orf19.8722 Phytanoyl-CoA dioxygenase in Candida albicans

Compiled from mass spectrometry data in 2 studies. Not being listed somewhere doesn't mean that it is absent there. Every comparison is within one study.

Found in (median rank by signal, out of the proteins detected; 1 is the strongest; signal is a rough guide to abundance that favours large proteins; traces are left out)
- bone marrow-derived macrophages (Mus musculus with Candida albicans) [rank 2200 of 9300 (1 study)]

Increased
- Candida albicans SC5314 cells | YNB-NAG vs YNB minimal medium | 11-fold (n=4)
- Candida albicans SC5314 cells | Spider medium vs YNB minimal medium | 2-fold (n=4)